Title: Pleurotus ostreatus Putative NUZM, NADH-ubiquinone oxidoreductase 21.3 kDa subunit (PLEOSDRAFT_1093287)

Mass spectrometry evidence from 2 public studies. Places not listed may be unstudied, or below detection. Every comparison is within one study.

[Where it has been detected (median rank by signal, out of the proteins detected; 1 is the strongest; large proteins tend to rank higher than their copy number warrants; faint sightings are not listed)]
* cultured cells — no. 1700 of 3500 (2 studies, 1200 to 2200)

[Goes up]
* Pleurotus ostreatus mycelium grown in submerged culture | xylose only vs glucose only as carbon source | 2.3× (n=2)
* Pleurotus ostreatus mycelium grown in submerged culture | 70% glucose/30% xylose vs glucose only as carbon source | 1.6× (n=2)
* Pleurotus ostreatus mycelium grown in submerged culture | 30% glucose/70% xylose vs glucose only as carbon source | 1.5× (n=2)